## rpl15 (Ribosomal protein L15) in Xenopus tropicalis

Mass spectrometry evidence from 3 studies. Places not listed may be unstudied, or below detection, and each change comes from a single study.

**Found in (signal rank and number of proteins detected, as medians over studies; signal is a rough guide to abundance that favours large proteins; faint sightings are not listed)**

- embryo  no. 230 of 1900 (1 study)
- back skin  no. 270 of 2100 (1 study)
- toe tip  no. 340 of 2300 (1 study)
- toe tip with claw  no. 410 of 2100 (1 study)

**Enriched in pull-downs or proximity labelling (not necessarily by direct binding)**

- HA-E2f1 pull-down vs control pull-down, in anti-HA immunoprecipitates from stage 8 Xenopus tropicalis embryos: 3-fold (n=2)